Title: Mus musculus Serf2 – Small EDRK-rich factor 2 [P84102]

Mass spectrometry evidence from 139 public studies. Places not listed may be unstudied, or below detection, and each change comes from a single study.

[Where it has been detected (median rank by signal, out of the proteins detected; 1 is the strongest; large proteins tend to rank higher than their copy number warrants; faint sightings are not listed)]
pancreatic cancer organoids: rank 290 of 5100 (1 study)
spinal cord stem cell cultures: rank 850 of 7700 (1 study)
BV-2 cells: rank 830 of 6200 (3 studies, 670 to 980)
hematopoietic progenitor cells: rank 1000 of 6600 (1 study)
CD4+ T cells: rank 1200 of 7400 (3 studies, 470 to 1500)
mast cells: rank 1200 of 6600 (1 study)
bone marrow inflammatory monocytes: rank 1200 of 6700 (1 study)
bone marrow monocytes: rank 1100 of 4100 (1 study)
immortalized bone marrow-derived macrophages: rank 1400 of 5700 (2 studies, 840 to 2000)
Hoxb8-FL cells: rank 990 of 2600 (1 study)
skin fibroblasts: rank 1400 of 5400 (1 study)
pancreas: rank 1800 of 7400 (2 studies, 1100 to 2400)
leukemia stem cells: rank 1700 of 6100 (2 studies, 1600 to 1700)
cultured microglia: rank 1800 of 7000 (1 study)
pancreatic cancer cells: rank 1900 of 7100 (1 study)
BMA3.1A7 cells: rank 1800 of 5500 (1 study)
Paneth cells: rank 1600 of 4600 (1 study)
intestine: rank 2100 of 7800 (2 studies, 1600 to 2700)
pelvis: rank 1900 of 6100 (1 study)
Paneth cells (Mus musculus with Salmonella enterica): rank 1700 of 4600 (1 study)
posterior presomitic mesoderm: rank 2200 of 7400 (1 study)
femur: rank 2000 of 6200 (1 study)
J774A.1 cells: rank 2000 of 5900 (1 study)
Hoxb8 progenitor cells: rank 1800 of 4800 (1 study)
naive CD4+ T cells: rank 1700 of 4200 (2 studies, 1400 to 2100)
CGR8 cells: rank 2100 of 6000 (1 study)
induced regulatory T cells: rank 1700 of 3800 (1 study)
bone marrow neutrophils: rank 1600 of 3400 (1 study)
spleen B cells: rank 2100 of 5900 (2 studies, 1700 to 2600)
GT1-7 cells: rank 1700 of 3700 (1 study)
pancreatic epithelial cells: rank 2100 of 5400 (1 study)
muscle stem cells: rank 2200 of 5900 (2 studies, 2000 to 2400)
CLU177 cells: rank 1900 of 4100 (1 study)
natural killer cells: rank 2100 of 4600 (1 study)
microglia: rank 2800 of 8300 (2 studies, 790 to 4900)
CD8+ T cells: rank 2600 of 6700 (9 studies, middle half 1600 to 2900)
B cells: rank 2400 of 6000 (1 study)
lung neutrophils: rank 1900 of 3800 (1 study)
tenocytes: rank 2600 of 6200 (1 study)
Ba/F3 cells: rank 2400 of 5300 (2 studies, 2300 to 2400)
T cells: rank 2800 of 7400 (1 study)
testis: rank 2900 of 7900 (2 studies, 2800 to 3100)
embryo: rank 2500 of 5700 (1 study)
bone marrow-derived macrophages: rank 2500 of 5600 (4 studies, 1700 to 4700)
Pfa1 embryonic fibroblasts: rank 1800 of 2800 (1 study)
cardiomyocytes: rank 2500 of 5500 (1 study)
activated CD4+ T cells: rank 2400 of 4800 (1 study)
lung: rank 3200 of 8400 (3 studies, 3100 to 5800)
heart left ventricle: rank 2200 of 4200 (1 study)
late 2-cell embryo: rank 2500 of 5200 (2 studies, 2000 to 3000)
lineage-negative bone marrow cells: rank 2200 of 4000 (1 study)
anterior presomitic mesoderm: rank 3100 of 7500 (1 study)
forearm bone: rank 2900 of 6400 (1 study)
RAW264.7 cells: rank 2800 of 5500 (2 studies, 2700 to 2800)
intestinal organoids: rank 2500 of 4600 (1 study)
soleus muscle: rank 2600 of 4900 (2 studies, 2300 to 2900)
marginal zone B cells: rank 2700 of 4900 (1 study)
splenic marginal zone B cells: rank 2700 of 4900 (1 study)
somites: rank 3300 of 7500 (1 study)
embryonic fibroblasts: rank 3200 of 6800 (10 studies, middle half 1800 to 3800)
diaphragm: rank 3100 of 6100 (1 study)
kidney: rank 3800 of 9400 (2 studies, 3000 to 4700)
retina: rank 2700 of 4600 (2 studies, 2400 to 3000)
heart: rank 2800 of 4800 (5 studies, 2200 to 3800)
NIH-3T3 cells: rank 3100 of 6200 (4 studies, 2600 to 3300)
skeletal muscle: rank 3600 of 7500 (2 studies, 1700 to 5400)
gastruloids: rank 3100 of 5500 (1 study)
liver: rank 3300 of 6300 (18 studies, middle half 2600 to 3600)
spleen: rank 3900 of 8200 (6 studies, 1700 to 4700)
fibroblasts: rank 3900 of 7900 (1 study)
Hepa 1-6 cells: rank 3900 of 7800 (1 study)
visceral adipose tissue: rank 3600 of 6300 (2 studies, 1500 to 5700)
cytotoxic T cells: rank 3700 of 6400 (4 studies, 2800 to 4400)
calvaria: rank 3200 of 4600 (1 study)
Neuro-2a cells: rank 4000 of 7200 (2 studies, 3700 to 4400)
spinal cord macrophages: rank 4400 of 8400 (1 study)
spinal cord neural stem cells: rank 3500 of 5400 (1 study)
colon: rank 4500 of 8800 (3 studies, 2700 to 5400)
head: rank 3700 of 5800 (1 study)
cancer-associated fibroblasts: rank 3600 of 5500 (1 study)
brown adipose tissue: rank 4100 of 7000 (2 studies)
distal colon: rank 3900 of 6000 (1 study)
Th17 cells: rank 4000 of 6000 (1 study)
brain: rank 5300 of 9200 (2 studies, 4600 to 6000)
colon epithelium (Mus musculus with Citrobacter rodentium): rank 4400 of 6300 (1 study)
kidney glomerulus: rank 5300 of 8800 (1 study)

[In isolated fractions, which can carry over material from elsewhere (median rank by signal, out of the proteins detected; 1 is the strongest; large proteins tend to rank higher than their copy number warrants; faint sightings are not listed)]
pancreas, peptide fraction (molecular weight cut-off filtrate): rank 62 of 510 (1 study)

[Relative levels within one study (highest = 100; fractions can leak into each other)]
blastocyst 100, morula 76, 8-cell embryo 56, late 1-cell embryo 44, down to MII oocytes 21
microglia 100, BV-2 cells 49, cultured microglia 14
liver 100, kidney 96, brain 56
posterior presomitic mesoderm 100, anterior presomitic mesoderm 45, somites 36

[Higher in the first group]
TLR9 ligand added vs none, in wild-type B cells stimulated with anti-IgM and anti-CD40, in splenic CD23+ B cells from mice, purified and stimulated in vitro: 1.3-fold (n=4)
TLR9 ligand added vs none, in Rock1 knockout B cells stimulated with anti-IgM and anti-CD40, in splenic CD23+ B cells from mice, purified and stimulated in vitro: 1.4-fold (n=4)
anti-CD40 (40 h) vs naive, in B cells purified from lymph nodes of adult C57BL/6 mice: 3.5-fold (n=3)
anti-CD40 + IL-4 (40 h) vs naive, in B cells purified from lymph nodes of adult C57BL/6 mice: 1.8-fold (n=3)
anti-IgM (40 h) vs naive, in B cells purified from lymph nodes of adult C57BL/6 mice: 2.5-fold (n=3)
anti-IgM + anti-CD40 (40 h) vs naive, in B cells purified from lymph nodes of adult C57BL/6 mice: 2.2-fold (n=3)
heterozygous Chchd10 mutant knock-in vs wild type, in heart tissue of mice: 2.1-fold (n=4)
LPS (6 h) vs untreated, in immortalized mouse macrophages (wild type): 3.1-fold (n=3)
LPS (24 h) vs untreated, in MARCKS knockout cells, in immortalized mouse macrophages with CRISPR MARCKS knockout: 7-fold (n=3)
polypharmacy vs control, old males, in left ventricle of old male C57BL/6JArc mice: 2-fold (n=7)
450 mOsm/l medium vs 350 mOsm/l control, both at 37 °C, in quiescent primary lung fibroblasts from mice, grown to confluence in culture: 1.9-fold (n=2)
tirapazamine-resistant subline (kept in 5 µM tirapazamine) vs parental line, in mouse MH22a hepatoma cells: 1.9-fold (n=3)

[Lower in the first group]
activated vs naive, in primary B cells from mouse lymph nodes: quantified only in Naive (n=3)
quizartinib (24 h) vs untreated, in mouse Ba/F3 cells expressing FLT3-ITD with the insertion in the tyrosine kinase domain: 2.1-fold (n=4)
CD3/CD28 activation for 48 h vs non-stimulated, empty vector, in primary CD4+ T cells from mice transduced with an empty vector: 2-fold (n=4)
NMDA-induced chemical LTD vs untreated, in primary cortical neurons cultured from E16.5 C57BL/6 mouse embryos: 1.4-fold (n=4)
cycloheximide vs none, during 4.5 h anti-CD3 restimulation, wild type, in in vitro activated cytotoxic T lymphocytes from mouse, maintained in IL-2: 3.1-fold (n=4)
CYLD-deficient vs wild-type, day 3 of reprogramming, in mouse embryonic fibroblasts and early iPSC colonies during reprogramming with Yamanaka factors: 2.9-fold (n=3)
CYLD-deficient vs wild-type, day 4 of reprogramming, in mouse embryonic fibroblasts and early iPSC colonies during reprogramming with Yamanaka factors: 3-fold (n=3)
day 3 vs day 0 of reprogramming, CYLD-deficient, in mouse embryonic fibroblasts and early iPSC colonies during reprogramming with Yamanaka factors: 1.6-fold (n=3)
day 4 neutrophils vs day 0 progenitors, control cells, in neutrophils differentiated from mouse Hoxb8 cells for 4 days vs mouse Hoxb8 cell-derived progenitors, before differentiation: 2.4-fold (n=3)
Mycobacterium tuberculosis infection (MOI 5, 24 h) vs uninfected, in J774.2 mouse macrophage cells: 1.5-fold (n=3)
4 weeks vs 1 week of age, in kidney of C57BL/6J mice: 2.3-fold (n=10)
Slc33a1 knockout with empty vector vs Slc33a1 cDNA add-back, in Slc33a1 knockout KPK mouse lung cancer cells: 1.4-fold (n=3)
NPLC0393 vs no NPLC0393, both with CCl4, in liver of male C57BL/6 mice: 1.3-fold (n=3)
hepatocyte Tsc1 knockout with RagA GTP vs wild type, in livers of adult female mice after 24 h fasting: 1.3-fold (n=4)
32 °C vs 37 °C, both in 350 mOsm/l medium, in quiescent primary lung fibroblasts from mice, grown to confluence in culture: 4.5-fold (n=2)
hypoxia vs normoxia, wild type, in murine T cells: 1.8-fold (n=4)
Mov10l1 conditional knockout vs littermate control, in testes of adult mice: 1.9-fold (n=5)

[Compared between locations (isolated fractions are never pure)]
kidney vs brain, in Mus musculus: 1.7-fold higher (n=2)
liver vs brain, in Mus musculus: 1.8-fold higher (n=2)
lung vs liver, ZT7, in Mus musculus nuclear extract: 2.4-fold lower (n=3)